## kinesin, putative (Tb927.5.2090) in Trypanosoma brucei

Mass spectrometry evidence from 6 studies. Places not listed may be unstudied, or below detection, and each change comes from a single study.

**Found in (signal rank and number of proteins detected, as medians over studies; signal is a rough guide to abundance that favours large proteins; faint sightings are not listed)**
• bloodstream form  rank 510 of 3900 (1 study)
• cultured cells  rank 880 of 3700 (4 studies, 540 to 2100)

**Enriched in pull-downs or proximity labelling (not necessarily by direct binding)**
• Alba4::APEX2 pull-down vs parental line without tag, late infection, in streptavidin pull-downs after APEX2 proximity labelling in Trypanosoma brucei bloodstream forms purified from infected mice: 2.1-fold (n=3)